## ABCB8 – ATP-binding cassette, sub-family B (MDR/TAP), member 8 in Equus caballus [ENSECAP00000008101]

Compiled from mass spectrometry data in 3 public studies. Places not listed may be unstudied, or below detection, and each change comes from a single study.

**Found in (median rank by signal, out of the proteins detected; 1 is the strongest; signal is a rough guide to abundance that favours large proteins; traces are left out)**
- left ventricle; rank 710 of 4500 (1 study)
- right atrium; rank 800 of 4800 (1 study)
- right ventricle; rank 780 of 4600 (1 study)
- left atrium; rank 1000 of 3100 (3 studies, 880 to 2100)